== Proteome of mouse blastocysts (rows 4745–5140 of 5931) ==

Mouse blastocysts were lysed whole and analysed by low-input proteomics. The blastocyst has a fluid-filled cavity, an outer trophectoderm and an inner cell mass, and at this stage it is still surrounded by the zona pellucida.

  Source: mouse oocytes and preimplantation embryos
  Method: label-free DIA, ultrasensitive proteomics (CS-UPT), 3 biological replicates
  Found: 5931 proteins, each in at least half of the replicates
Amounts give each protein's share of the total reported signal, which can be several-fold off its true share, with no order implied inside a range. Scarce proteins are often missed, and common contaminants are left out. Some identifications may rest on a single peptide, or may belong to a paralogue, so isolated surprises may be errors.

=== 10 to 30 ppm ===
  Aar2
  Acd
  Acsf3
  Actr10
  Adam17
  Adck1
  Agap3
  Alg1
  Amn1
  Angel1
  Ano10
  Apc
  Arhgap21
  Arhgap29
  Arhgap5
  Arid2
  Arl15
  As3mt
  Asap1
  Asf1a
  Atm
  Atp9a
  Atpsckmt
  Axl
  Banp
  Basp1
  Becn2
  Blm
  Bloc1s1
  Bmi1
  Bmp15
  Bora
  Bphl
  Brca1
  Brwd3
  Bst2
  Camkmt
  Camlg
  Capn7
  Cbr3
  Ccdc127
  Ccdc174
  Ccdc186
  Ccdc69
  Ccndbp1
  Cd151
  Cdc42ep4
  Cdca2
  Cdk16
  Cep170
  Cetn1
  Chd8
  Chmp6
  Chn1
  Cic
  Cks1b
  Clasp1
  Clip1
  Clk3
  Cnot4
  Cnot7
  Cnot8
  Coa6
  Coq8b
  Cox6b2
  Crebbp
  Cry1
  Ctdnep1
  Ctdspl2
  Cyb561d2
  Cyth3
  Dab2ip
  Dars2
  Dcp2
  Ddb2
  Ddx11
  Ddx55
  Ddx59
  Dennd1a
  Dgcr8
  Dgkd
  Dmac1
  Dmd
  Dna2
  Dnajb14
  Dnajc1
  Dnajc17
  Dnm3
  Dpf3
  Dph2
  Dpysl2
  Dpysl4
  Dsn1
  Dus1l
  Dusp12
  Dusp3
  Ecd
  Edrf1
  Ehmt2
  Eif4ebp1
  Elmo1
  Elmo2
  Elp4
  Emc10
  Endod1
  Ep400
  Erc1
  Ercc1
  Ercc2
  Ergic1
  Ern1
  Ero1a
  Ero1b
  Exosc7
  Eya3
  Fam117b
  Fars2
  Fbxl4
  Fbxo11
  Flcn
  Fmc1
  Fut8
  Fyco1
  Gab1
  Galt
  Gan
  Gapdhs
  Gdap1
  Ggact
  Gid4
  Gid8
  Gins4
  Glb1
  Golga7
  Gpalpp1
  Gpx3
  Grhl2
  Grtp1
  Gtf3c4
  Helq
  Herc2
  Herpud2
  Hif1an
  Hpcal1
  Hps5
  Hs2st1
  Hsf1
  Hsf2bp
  Iba57
  Idi1
  Ifrd1
  Ino80
  Ints6
  Iqsec1
  Itga3
  Itm2b
  Itpr1
  Jade3
  Jpt1
  Kif15
  Kif3b
  Kifc3
  Klc1
  Klc4
  Klf17
  Klhl9
  Kri1
  Ksr1
  Lgalsl
  Lpp
  Lrrc42
  Lsm5
  Lta4h
  Man2a1
  Maoa
  Map3k5
  Map4k2
  Mapkap1
  Marf1
  Mboat2
  Med22
  Mettl5
  Mettl6
  Mga
  Mib1
  Mkln1
  Mpi
  Mrgbp
  Mrpl30
  Mrpl34
  Mrpl42
  Mrpl44
  Mrpl49
  Mrpl52
  Mrps11
  Mrps18c
  Msh3
  Mtmr3
  Mtnd1
  Mvb12a
  Mvd
  Myo1d
  Myo1e
  Naa20
  Naa40
  Naf1
  Nanos2
  Nat14
  Ncbp3
  Ncdn
  Nde1
  Ndufa11
  Ndufaf6
  Nelfb
  Ngrn
  Nhlrc3
  Ninj1
  Nit1
  Nol8
  Nudcd3
  Nudt2
  Nudt7
  Nuf2
  Orc3
  Orc4
  Otud1
  Otud5
  Oxct2b/Oxct2a
  Oxnad1
  P3h1
  Pank4
  Papolg
  Paxip1
  Pdcl
  Pde3a
  Pgap1
  Phlpp2
  Pi4k2b
  Pigo
  Pigu
  Plbd2
  Plekha3
  Pola1
  Polb
  Pole4
  Polm
  Polr3f
  Polr3k
  Pop5
  Ppp4c
  Prkaa2
  Prkab1
  Prkacb
  Prkar2b
  Prr5l
  Prss35
  Psme2
  Psmg3
  Psmg4
  Pstpip2
  Ptcd1
  Ptk2
  Ptpra
  Ptrhd1
  Pxn
  UPF0598 protein C8orf82 homolog (Q8VE95)
  Ashwin (Q922M7)
  Qtrt2
  Rab3ip
  Rab4a
  Rab8b
  Rab9b
  Rabgef1
  Rabl6
  Rad18
  Rad54l2
  Ranbp17
  Rassf1
  Rbm12b2
  Rbms2
  Rcn2
  Reep2
  Rfx1
  Rfxap
  Rgs10
  Rhob
  Riok1
  Riok2
  Rnaseh1
  Rnd3
  Rnf14
  Rnf170
  Rnf214
  Rnls
  Rps6ka6
  Rpusd2
  Rpusd3
  Rsc1a1
  Rxrb
  S100a11
  Samd4b
  Scaf1
  Sdf2l1
  Sec24a
  Septin9
  Serpinb1b/Serpinb1a/Serpini2
  Sft2d3
  Sh2b1
  Sh3d21
  Shkbp1
  Shoc2
  Shq1
  Slc11a2
  Slc25a19
  Slc26a2
  Slc30a3
  Slc34a2
  Slc37a2
  Slc7a11
  Smad5
  Smim1
  Smim20
  Smpdl3b
  Snupn
  Spen
  Stard7
  Stim1
  Stk3
  Stmn3
  Sts
  Sumo3
  Suox
  Synrg
  Taf1a
  Taf1b
  Taf4b
  Taf6l
  Tbk1
  Tcl1b3
  Thada
  Timm21
  Timm8a1
  Tiparp
  Tmem186
  Tmem9b
  Tom1l1
  Tom1l2
  Tor1a
  Tp53
  Tpp1
  Tppp3
  Trappc10
  Trim11
  Trim27
  Trim36
  Trim71
  Trim75
  Trmt10c
  Tsc1
  Tsc22d4
  Tsen34
  Tspan14
  Tst
  Tubgcp4
  Txndc2
  Txnrd2
  Txnrd3
  Tyro3
  Tysnd1
  Ubash3b
  Ube2q1
  Ube2w
  Ubp1
  Ubqln2
  Uri1
  Uxt
  Vhl
  Vkorc1l1
  Vps36
  Vti1a
  Wbp4
  Wdr44
  Wdsub1
  Wnk3
  Xiap
  Yeats2
  Ythdc2
  Zap70
  Zc3h8
  Zdhhc20
  Zdhhc5
  Zfand2b
  Zfyve1
  Znf219
  Znf428
  Zng1